# SM 16:0;O2

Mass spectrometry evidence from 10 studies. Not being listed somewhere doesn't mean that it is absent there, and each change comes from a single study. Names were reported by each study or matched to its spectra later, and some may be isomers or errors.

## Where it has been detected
  liver (Mus musculus)	4 studies
  blood serum (Homo sapiens)	1 study
  blood plasma (Homo sapiens)	1 study
  epididymal adipose tissue (Mus musculus)	1 study
  cerebral cortex (Mus musculus)	1 study
  skeletal muscle (Mus musculus)	1 study
  entorhinal cortex (Mus musculus)	1 study
  primary visual cortex (Mus musculus)	1 study
  retina (Mus musculus)	1 study
  choroid/RPE (Mus musculus)	1 study
  liver (Rattus norvegicus)	1 study

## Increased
  cerebral cortex of male C57BL/6J mice; aged (112 weeks) vs young (8 weeks): 1.6x (n=5)
  liver of TgL and TgLC transgenic mice injected with tamoxifen; TgLC (tamoxifen-induced LIF) vs TgL control, both fasted: 2.3x (n=8)
  liver of TgL and TgLC transgenic mice injected with tamoxifen; TgLC (tamoxifen-induced LIF) vs TgL control, both fed: 2.4x (n=8)